Caenorhabditis elegans Cytochrome oxidase c subunit VIb (CELE_Y71H2AM.5) [Q9BL34]

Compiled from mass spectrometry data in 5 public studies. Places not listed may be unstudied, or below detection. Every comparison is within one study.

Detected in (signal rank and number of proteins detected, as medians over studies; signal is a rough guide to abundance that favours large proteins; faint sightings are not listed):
- whole body — no. 550 of 5100 (3 studies, 380 to 630)
- dauer larva — no. 650 of 3100 (1 study)
- larva — no. 910 of 3300 (1 study)
- young adult — no. 2700 of 5400 (1 study)

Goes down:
- whole daf-2(e1370) mutant Caenorhabditis elegans larvae | L3 larvae (exiting dauer) vs dauer larvae | 1.9× (n=3)